== Homo sapiens A-kinase anchor protein 10, mitochondrial (AKAP10) ==

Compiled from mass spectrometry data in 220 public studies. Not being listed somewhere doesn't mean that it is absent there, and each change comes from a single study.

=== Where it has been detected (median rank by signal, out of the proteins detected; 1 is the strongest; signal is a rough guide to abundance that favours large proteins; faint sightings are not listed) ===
carotid artery: rank 430 of 2200 (1 study)
Flp-In 293 cells: rank 1000 of 7700 (1 study)
CaOV3 cells: rank 1300 of 5000 (1 study)
HEK293 Flp-In cells: rank 1900 of 8400 (1 study)
143B cells: rank 1400 of 4500 (1 study)
prefrontal cortex: rank 2100 of 8500 (1 study)
soleus muscle: rank 1800 of 5800 (1 study)
NCI-H2030 cells: rank 2200 of 6200 (1 study)
NIH:OVCAR-3 cells: rank 2000 of 4900 (1 study)
LM2 cells: rank 2600 of 7400 (1 study)
temporal cortex: rank 2200 of 4800 (2 studies, 1700 to 2600)
1321N1 cells: rank 3300 of 11000 (1 study)
iPSC-derived retinal pigment epithelium: rank 2800 of 7600 (1 study)
SK-MEL-2 cells: rank 2600 of 6600 (1 study)
germinal vesicle oocytes: rank 2500 of 6000 (1 study)
OVSAHO cells: rank 2300 of 5000 (1 study)
LS180 cells: rank 3600 of 11000 (1 study)
breast tumor: rank 2400 of 4900 (1 study)
hTERT RPE-1 cells: rank 3200 of 7800 (2 studies, 2700 to 3700)
MFM223 and MDA-MB-231 cells: rank 3000 of 6900 (1 study)
SK-MEL-28 cells: rank 3800 of 11000 (1 study)
ES-2 cells: rank 2500 of 4800 (1 study)
MDA-MB-415 cells: rank 2300 of 4000 (1 study)
SK-N-SH cells (Homo sapiens with Severe acute respiratory syndrome coronavirus 2): rank 2500 of 4600 (1 study)
VL-17A cells: rank 3000 of 6100 (1 study)
melanoma cells: rank 3300 of 7400 (1 study)
osteoblasts: rank 3200 of 7100 (1 study)
middle temporal gyrus: rank 2200 of 3200 (1 study)
DKFZ-BT66 cells: rank 2900 of 5700 (1 study)
cancer cell lines: rank 3300 of 7300 (1 study)
BT-20 cells: rank 3000 of 6000 (2 studies, 2000 to 4000)
RC-K8 cells: rank 3500 of 7800 (1 study)
temporal lobe: rank 2400 of 3800 (1 study)
parietal cortex: rank 2400 of 3700 (1 study)
giant cell tumor of bone cells: rank 3400 of 7000 (1 study)
mesangial cells: rank 3300 of 6800 (1 study)
K562 cells: rank 3700 of 8300 (2 studies, 3200 to 4100)
patient-derived tumoroids: rank 3300 of 6600 (1 study)
HCCLM3 cells: rank 3100 of 5800 (1 study)
pleura: rank 3100 of 5500 (1 study)
A549-hACE2 cells: rank 3400 of 6700 (1 study)
MM.1S cells: rank 3600 of 7600 (2 studies, 1800 to 5500)
A549-hACE2 cells (Homo sapiens with Severe acute respiratory syndrome coronavirus 2): rank 3400 of 6700 (1 study)
A-498 cells: rank 3600 of 7400 (1 study)
white matter: rank 3500 of 6900 (1 study)
MDA-MB-468 cells: rank 4500 of 11000 (1 study)
sperm: rank 3600 of 6800 (2 studies, 2800 to 4300)
iPSC-derived macrophages: rank 3700 of 7200 (2 studies, 3200 to 4200)
LP-1 cells: rank 3900 of 8100 (1 study)
bone marrow mesenchymal stem cells: rank 3700 of 7100 (1 study)
aortic smooth muscle cells: rank 3200 of 5300 (1 study)
nasal epithelium ALI culture: rank 2900 of 4300 (1 study)
mesenchymal stem cells: rank 3800 of 7500 (1 study)
D283 Med cells: rank 4300 of 9600 (1 study)
nasal epithelium ALI culture (Homo sapiens with Severe acute respiratory syndrome coronavirus 2): rank 2900 of 4300 (1 study)
osteosarcoma cells: rank 3800 of 7100 (1 study)
Caco-2 cells (Homo sapiens with Severe acute respiratory syndrome coronavirus 2): rank 3300 of 5200 (1 study)
monocyte-derived macrophages: rank 3400 of 5800 (1 study)
hippocampus: rank 3100 of 4800 (1 study)
HLE-B3 cells: rank 3100 of 4600 (1 study)
IGROV1 cells: rank 3300 of 5200 (1 study)
MDA-MB-231 cells: rank 4300 of 8500 (6 studies, 4000 to 4600)
LNCaP cells: rank 4400 of 8800 (1 study)
MRC-5 cells (Homo sapiens with Simian adenovirus Y25 with Severe acute respiratory syndrome coronavirus 2): rank 3600 of 5900 (1 study)
cerebral cortex: rank 3500 of 5500 (2 studies, 3400 to 3600)
neutrophils: rank 3300 of 5000 (1 study)
kidney: rank 3800 of 6400 (1 study)
KM12L4a cells: rank 3500 of 5600 (1 study)
Jurkat cells: rank 4100 of 7600 (4 studies, 3300 to 5200)
entorhinal cortex: rank 3300 of 4800 (1 study)
perirhinal cortex: rank 3300 of 4900 (1 study)
microglia: rank 4000 of 7200 (1 study)
MRC-5 cells: rank 3700 of 5900 (1 study)
renal proximal tubular epithelial cells (Homo sapiens with BK polyomavirus): rank 4100 of 7500 (1 study)
BT-549 cells: rank 4200 of 7500 (1 study)
Hs 578T cells: rank 3600 of 5500 (1 study)
PNT1A cells: rank 3500 of 5300 (1 study)
SK-OV-3 cells: rank 3400 of 4900 (1 study)
KURAMOCHI cells: rank 3500 of 5100 (1 study)
293T cells (Homo sapiens with Severe acute respiratory syndrome coronavirus 2): rank 4200 of 7600 (1 study)
renal proximal tubular epithelial cells: rank 4200 of 7500 (1 study)
retinal pigment epithelium: rank 4100 of 7100 (1 study)
K029A cells: rank 3900 of 6300 (1 study)
293T cells: rank 4200 of 7600 (1 study)
A375 cells: rank 4400 of 8100 (3 studies, 4400 to 4600)
cerebral organoids: rank 4300 of 7800 (1 study)
iPSC-derived endothelial cells: rank 4000 of 6700 (1 study)
cholangiocytes: rank 4200 of 7500 (1 study)
UM-UC-3 cells: rank 3600 of 5200 (1 study)
Huh7 cells (Homo sapiens with Severe acute respiratory syndrome coronavirus 2): rank 4300 of 7600 (1 study)
urothelial cells: rank 4300 of 7500 (1 study)
urothelial cells (Homo sapiens with BK polyomavirus): rank 4400 of 7500 (1 study)
A549 cells: rank 4300 of 7300 (16 studies, middle half 3900 to 4500)
cortical organoids: rank 3900 of 6100 (1 study)
articular chondrocytes: rank 4300 of 7200 (1 study)
A2780 cells: rank 3900 of 6100 (2 studies, 2900 to 5000)
DU145 cells: rank 4000 of 6200 (2 studies, 3700 to 4300)
skin fibroblasts: rank 4300 of 7300 (2 studies, 3400 to 5300)
PANC-1 cells: rank 4700 of 8400 (3 studies, 3700 to 5000)
fibroblasts (Homo sapiens with human cytomegalovirus): rank 4200 of 6600 (1 study)
HFFF2 cells (Homo sapiens with Human betaherpesvirus 5): rank 4200 of 6800 (1 study)
OPM-2 cells: rank 4600 of 8100 (1 study)
Huh7 cells: rank 4900 of 9000 (4 studies, 4300 to 5300)
RKO cells: rank 4200 of 6700 (2 studies, 3900 to 4600)
U-87 MG cells: rank 4600 of 7900 (2 studies, 4100 to 5100)
MCF-7 cells: rank 4600 of 7800 (10 studies, middle half 4000 to 4800)
SaOS-2 cells: rank 4300 of 7000 (1 study)
HCT116 cells: rank 5000 of 9000 (3 studies, 4800 to 5500)
HaCaT cells: rank 5000 of 9000 (2 studies, 4600 to 5400)
hippocampal graft (Homo sapiens with Mus musculus): rank 4600 of 7600 (1 study)
HFFF-TERT fibroblasts (Homo sapiens with Human betaherpesvirus 5): rank 4700 of 7800 (1 study)
HEK293T cells: rank 4700 of 7600 (7 studies, 3400 to 6700)
NCI-H1975 cells: rank 4800 of 7900 (1 study)
GAMG cells: rank 4500 of 7000 (2 studies, 3900 to 5100)
A549-ACE2 cells (Homo sapiens with Severe acute respiratory syndrome coronavirus 2): rank 4300 of 6300 (1 study)
RCC4 cells: rank 4300 of 6300 (1 study)
HEK293 cells: rank 4900 of 8200 (11 studies, middle half 4700 to 5500)
prostate cancer organoids: rank 4500 of 7100 (1 study)
A549 cells (Homo sapiens with Influenza A virus): rank 5100 of 8800 (2 studies, 4800 to 5400)
lung: rank 5400 of 9800 (2 studies, 5100 to 5700)
HUVEC: rank 4800 of 7700 (2 studies, 3800 to 5800)
NCI-H660 cells: rank 5300 of 9500 (1 study)
U2OS cells: rank 4800 of 7600 (5 studies, 4200 to 6100)
MCF7 and T47D cells: rank 4700 of 7400 (1 study)
A549 cells (Homo sapiens with Simian adenovirus Y25 with Severe acute respiratory syndrome coronavirus 2): rank 4400 of 6400 (1 study)
cervical squamous cell carcinoma cells: rank 4400 of 6300 (1 study)
OCI-Ly1 cells: rank 4900 of 7900 (1 study)
A549-ACE2 cells: rank 4400 of 6300 (1 study)
SW620 cells: rank 4500 of 6500 (1 study)
WM239A cells: rank 4700 of 7200 (1 study)
HAP1 cells: rank 5200 of 8600 (3 studies, 1300 to 6200)
peripheral blood mononuclear cells: rank 4600 of 6600 (1 study)
induced neurons: rank 4900 of 7600 (3 studies, 4100 to 5900)
placenta barrier model: rank 4700 of 7000 (1 study)
LPS141 cells: rank 5100 of 8200 (1 study)
HFFF2 cells: rank 4600 of 6700 (1 study)
medulloblastoma: rank 5100 of 8200 (1 study)
medulloblastoma tumor: rank 5200 of 8300 (1 study)
HMy2.C1R cells: rank 5000 of 7700 (1 study)
Huh7 cells (Homo sapiens with MERS coronavirus): rank 4700 of 6900 (1 study)
PC-3 cells: rank 5000 of 7600 (3 studies, 3600 to 5000)
SW480 cells: rank 5400 of 8800 (2 studies, 4900 to 5900)
THP-1 macrophages: rank 4900 of 7100 (1 study)
dermal fibroblasts: rank 5000 of 7500 (2 studies, 4500 to 5600)
OV81.2 cells: rank 5000 of 7200 (1 study)
SNU-C5 cells (Homo sapiens with Escherichia coli): rank 5600 of 9100 (1 study)
HepG2 cells: rank 5300 of 8000 (4 studies, 4700 to 6600)
VCaP cells: rank 5000 of 7100 (1 study)
kidney tubular epithelial cells: rank 5700 of 9200 (1 study)
ARPE-19 cells: rank 5400 of 8300 (1 study)
SH-SY5Y cells: rank 5800 of 9400 (3 studies, 5000 to 6100)
SNU-C5 cells: rank 5400 of 8000 (1 study)
induced pluripotent stem cells: rank 5300 of 7700 (4 studies, 4500 to 5800)
lymphoma cell lines: rank 5700 of 9100 (1 study)
cardiac endothelial cells: rank 5600 of 8400 (1 study)
embryoid bodies: rank 6000 of 9500 (1 study)
MIA PaCa-2 cells: rank 5700 of 8600 (1 study)
BLM cells: rank 5400 of 7700 (1 study)
DLD-1 cells: rank 5900 of 9300 (2 studies, 5300 to 6500)
MCF10A cells: rank 5600 of 8400 (2 studies, 5000 to 6300)
HT-1080 cells: rank 5600 of 8200 (1 study)
lentoid bodies: rank 5800 of 8700 (1 study)
SEM cells: rank 5600 of 8100 (1 study)
lung endothelial cells: rank 5800 of 8500 (1 study)
kidney endothelial cells: rank 5900 of 8500 (1 study)
aortic endothelial cells: rank 5900 of 8600 (1 study)
Flp-In T-REx 293 cells: rank 5800 of 8300 (1 study)
COR-L24 cells: rank 5900 of 8500 (1 study)
trophectoderm-like cells: rank 6000 of 8600 (1 study)
HT-29 cells: rank 6300 of 9100 (3 studies, 3700 to 6600)
prostate cancer cells: rank 6500 of 9600 (1 study)
foreskin fibroblasts: rank 6200 of 9000 (1 study)
iPSC-derived cardiomyocytes: rank 7100 of 11000 (1 study)

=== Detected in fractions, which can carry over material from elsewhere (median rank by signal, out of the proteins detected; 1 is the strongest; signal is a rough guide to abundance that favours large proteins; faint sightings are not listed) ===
angular gyrus, sarkosyl-insoluble fraction: rank 2000 of 7500 (1 study)

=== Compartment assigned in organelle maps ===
cytosol: SGBS preadipocytes, iNeurons
nucleus (UniProt gives mitochondrion and membrane): U2OS cells
cytoplasm: liver

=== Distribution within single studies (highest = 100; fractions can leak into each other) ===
HCC1419 cells 100, BT-20 cells 68, T47D cells 62, MCF7 cells 57, down to HCC38 cells 45
SNU-182 cells 100, HuH-1 cells 73, HLF cells 49, HLE cells 43, down to HepG2 cells 16
CaOV3 cells 100, NIH:OVCAR-3 cells 53, OVSAHO cells 41, ES-2 cells 35, down to JHOC-5 cells 9

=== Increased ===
human A549 cells; PR8 wild-type influenza A virus infection vs mock: 1.5x (n=6)
H9 human embryonic stem cells differentiating into induced neurons by NGN2 induction; day 2 vs day 0 of neuronal differentiation: 1.5x (n=2)
H9 human embryonic stem cells differentiating into induced neurons by NGN2 induction; day 4 vs day 0 of neuronal differentiation: 1.5x (n=2)
H9 human embryonic stem cells differentiating into induced neurons by NGN2 induction; day 6 vs day 0 of neuronal differentiation: 1.3x (n=2)
H9 human embryonic stem cells differentiating into induced neurons by NGN2 induction; day 8 vs day 0 of neuronal differentiation: 1.4x (n=2); this study has 2 more such comparisons
human iPSC-derived cells carrying doxycycline-inducible NGN2, cultured feeder-free; day 7 of neuronal induction vs undifferentiated iPSCs: 2.2x (n=3)
human iPSC-derived cells carrying doxycycline-inducible NGN2, cultured feeder-free; day 14 of neuronal induction vs undifferentiated iPSCs: 2.4x (n=3)
human KOLF2.1J iPSCs differentiated into neurons in culture; day 7 of neuronal differentiation vs undifferentiated iPSCs: 1.6x (n=5)
human KOLF2.1J iPSCs differentiated into neurons in culture; day 10 of neuronal differentiation vs undifferentiated iPSCs: 1.7x (n=5)
human KOLF2.1J iPSCs differentiated into neurons in culture; day 14 of neuronal differentiation vs undifferentiated iPSCs: 2x (n=5)
human KOLF2.1J iPSCs differentiated into neurons in culture; day 21 of neuronal differentiation vs undifferentiated iPSCs: 2.2x (n=5)
human KOLF2.1J iPSCs differentiated into neurons in culture; day 28 of neuronal differentiation vs undifferentiated iPSCs: 1.7x (n=5)
human Ff-I01 iPSCs differentiated into hepatocyte-like cells in 2D culture; day 21 of differentiation vs day 0 iPSCs: 2x (n=3)
human K029A melanoma cells; chronic BRAF-inhibitor resistant vs parental, both DMSO-treated: 1.8x (n=3)
human LNCaP cells grown in charcoal-stripped serum medium; 10 nM R1881 vs ethanol vehicle: 1.5x (n=3)
human MCF-7 breast cancer cells FACS-sorted from 3D spheroids; co-culture with neural progenitor cells vs spheroids alone: 1.4x (n=4)
human MIA PaCa-2 pancreatic cancer cells; hydroxychloroquine vs water control: quantified only in HCQ (n=3)
human RPE1 cells arrested in G1 with palbociclib; palbociclib alone (enlarged) vs palbociclib plus Torin1 for 6 days: 1.3x (n=3)
human U-2 OS osteosarcoma cells; IFN-γ (24 h) vs untreated control at 24 h: 5.4x (n=3)

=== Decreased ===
primary B cells isolated from human peripheral blood and cultured; EBV infection (7 days) vs uninfected: 1.4x (n=3)
primary B cells isolated from human peripheral blood and cultured; EBV infection (14 days) vs uninfected: 1.5x (n=3)
human clear cell renal cell carcinoma (ccRCC) cell line cells; STBD1 siRNA knockdown vs control siRNA: 1.5x (n=3)
human induced pluripotent stem cells 201B7 vs human dermal fibroblasts HDF1388 in culture; iPSC 201B7 vs parental dermal fibroblasts: 1.7x (n=3)
human MOLM-14 acute myeloid leukemia cells; 100 nM crenolanib vs DMSO control: 1.3x (n=3)

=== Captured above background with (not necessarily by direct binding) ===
streptavidin pull-downs from human 16HBE bronchial epithelial cells; CAR-BirA BioID vs control construct: quantified only in CAR-BirA (n=4)
streptavidin pull-downs from human A2780 ovarian cancer cells expressing mycBirA*; mycBirA*-Rab11a vs mycBirA* alone: quantified only in Rab11a (n=4)
streptavidin pull-downs from human A2780 ovarian cancer cells expressing mycBirA*; mycBirA*-Rab25 vs mycBirA* alone: quantified only in Rab25 (n=4)
GFP-Trap pull-downs from human HEK293 cells overexpressing EGFP-tagged constructs; EGFP-MAST1 truncation mast116 pull-down vs EGFP alone: 9.2x (n=3)
GFP-Trap pull-downs from human HEK293 cells overexpressing EGFP-tagged constructs; EGFP-MAST1 truncation mast168 pull-down vs EGFP alone: 10x (n=3)

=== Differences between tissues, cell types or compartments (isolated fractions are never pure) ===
Homo sapiens CD4+ T cells; nucleus vs cytosol, resting cells: 1.9x lower (n=3)
Homo sapiens CD4+ T cells; membrane/organelle fraction vs cytosol, resting cells: 2.2x lower (n=3)
Homo sapiens; HepG2 cells vs PH5CH hepatocytes: 2x lower (n=3)
Homo sapiens; HUVECs vs iPSCs: 2.1x higher (n=3)
Homo sapiens; KURAMOCHI vs OVSAHO cells: 2.2x lower (n=6)
Homo sapiens; KURAMOCHI vs NIHOVCAR3 cells: 2.8x lower (n=6)
Homo sapiens; KURAMOCHI vs CAOV3 cells: 3.5x lower (n=6)

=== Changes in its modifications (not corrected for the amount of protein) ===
S11 phosphorylation (O43572): human HaCaT cells; 10% serum (10 min) vs untreated: 4.5x lower (n=4)
S187 phosphorylation (O43572): human 59M ovarian cancer cells; CT45 siRNA vs control siRNA, untreated: 1.8x lower (n=4)
S187 phosphorylation (O43572): human BL-2 Burkitt lymphoma cells; 30 min anti-IgM stimulation vs unstimulated, both with DMSO solvent: 1.5x higher (n=2)
S187 phosphorylation (O43572): washed blood platelets from healthy adult volunteers; CRP-XL (10 µg/ml, 5 min) vs resting: 2.2x higher (n=5)
S187 phosphorylation (O43572): human DLD-1 cells; 10% serum (10 min) vs untreated: 1.9x higher (n=4)
S187 phosphorylation (O43572): human NCI-H358 lung cancer cells; MRTX1257 (24 h) vs DMSO: 1.8x lower (n=4)
S187 phosphorylation (O43572): human HMEC-1 microvascular endothelial cells; calcium ionophore-derived EVs (30 min) vs PBS: 1.6x higher (n=3)
S187 phosphorylation (O43572): human Jurkat T cells; activation for 15 min vs unstimulated: 1.5x higher (n=3)
S187 phosphorylation (O43572): human MIA PaCa-2 pancreatic cancer cells; MRTX1257 (24 h) vs DMSO: 1.7x lower (n=4)
S187 phosphorylation (O43572): human OE19 oesophageal adenocarcinoma cells; lapatinib (24 h) vs DMSO: 2x lower (n=3)
S187 phosphorylation (O43572): human RPE1 epithelial cells; DYRK1B-SFB overexpression (doxycycline, 36 h) vs DYRK1B control line: 1.4x lower (n=2)
S187 phosphorylation (O43572): human SW837 colorectal cancer cells; MRTX1257 (24 h) vs DMSO: 1.4x lower (n=4)
S189 phosphorylation (O43572): washed blood platelets from healthy adult volunteers; CRP-XL (10 µg/ml, 5 min) vs resting: 2x higher (n=5)
S189 phosphorylation (O43572): human DLD-1 cells; 10% serum (10 min) vs untreated: 5.7x higher (n=4)
S189 phosphorylation (O43572): human RPE-1 retinal pigment epithelial cells; kinase-dead DYRK1A(K188R)-SFB vs wild-type DYRK1A-SFB overexpression: 1.4x higher (n=4)
S281 phosphorylation (O43572): human 59M ovarian cancer cells; CT45 siRNA vs control siRNA, untreated: 1.7x lower (n=4)
S281 phosphorylation (O43572): human OVCAR5 ovarian cancer cells; cisplatin for 24 h vs untreated, V5-CT45 cells: 2.9x lower (n=4)
S281 phosphorylation (O43572): human pluripotent stem cells differentiating into cerebral organoids; 8 days vs 0 min of differentiation: 1.4x lower (n=4)
S281 phosphorylation (O43572): human SW837 colorectal cancer cells; MRTX1257 (24 h) vs DMSO: 1.5x lower (n=4)
S281 phosphorylation (O43572): human SW837 colorectal cancer cells; MRTX1257 (72 h) vs DMSO: 1.5x lower (n=4)
S52 phosphorylation (O43572): human cardiac myocytes (HCM) in culture; 10% serum (10 min) vs untreated: 2.5x lower (n=4)
S52 phosphorylation (O43572): human DLD-1 cells; 10% serum (10 min) vs untreated: 2.4x lower (n=4)
S52 phosphorylation (O43572): FACS-sorted erythroid cells from in vitro differentiation of human CD34+ hematopoietic stem and progenitor cells; orthochromatic stage vs polychromatophilic stage: 2.8x lower (n=4)
S52 phosphorylation (O43572): human NCI-H358 lung cancer cells; MRTX1257 (24 h) vs DMSO: 1.4x lower (n=4)
S52 phosphorylation (O43572): human HaCaT cells; 10% serum (10 min) vs untreated: 1.5x lower (n=4)
S52 phosphorylation (O43572): human HCT116 cells; Salmonella infection (30 min) vs uninfected: 1.7x lower (n=3)
S52 phosphorylation (O43572): human MIA PaCa-2 pancreatic cancer cells; MRTX1257 (24 h) vs DMSO: 1.6x lower (n=4)
S52 phosphorylation (O43572): human MIA PaCa-2 cells; 10% serum (10 min) vs untreated: 3.2x lower (n=4)
S52 phosphorylation (O43572): human OVCAR5 ovarian cancer cells; cisplatin for 24 h vs untreated, V5-CT45 cells: 1.8x lower (n=4)
S52 phosphorylation (O43572): human retinal pigment epithelial cells; USP7 inhibitor (2 h) vs untreated: 1.3x higher (n=3)
S52 phosphorylation (O43572): human retinal pigment epithelial cells; USP7 inhibitor (4 h) vs untreated: 1.8x higher (n=2)
S52 phosphorylation (O43572): human retinal pigment epithelial cells; okadaic acid vs untreated: 1.4x higher (n=3)
S52 phosphorylation (O43572): human U251 glioblastoma cells; 10 µM ALGERNON (72 h) vs untreated: 1.8x higher (n=4)
S7 phosphorylation (O43572): human HaCaT cells; 10% serum (10 min) vs untreated: 4.1x lower (n=4)
S7 phosphorylation (O43572): human retinal pigment epithelial cells; USP7 inhibitor (2 h) vs untreated: 2.2x higher (n=3)
S7 phosphorylation (O43572): human retinal pigment epithelial cells; USP7 inhibitor (4 h) vs untreated: 2.8x higher (n=2)
S7 phosphorylation (O43572): human retinal pigment epithelial cells; okadaic acid vs untreated: 2.4x higher (n=3)
S96 phosphorylation (O43572): human BT-474 cells; 10% serum (10 min) vs untreated: 2.8x lower (n=4)
S96 phosphorylation (O43572): human DLD-1 cells; 10% serum (10 min) vs untreated: 2.1x lower (n=4)
S96 phosphorylation (O43572): human ML-1 cells; 10% serum (10 min) vs untreated: 1.7x lower (n=4)